== SMAD3 (Mothers against decapentaplegic homolog 3), Sus scrofa [P84024] ==

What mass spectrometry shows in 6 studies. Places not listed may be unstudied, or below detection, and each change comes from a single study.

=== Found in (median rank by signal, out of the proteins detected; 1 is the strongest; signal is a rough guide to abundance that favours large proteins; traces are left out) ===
granulosa cells — #1000 of 4300 (1 study)
pancreas — #1800 of 6500 (2 studies)
lung — #1800 of 6100 (1 study)
longissimus dorsi muscle — #2400 of 5100 (1 study)
pancreatic ductal organoids — #3700 of 8300 (1 study)

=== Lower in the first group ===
longissimus dorsi muscle of large-body Lijiang pigs | 6 months vs 0 months old, large-body Lijiang pigs | 1.9-fold (n=3)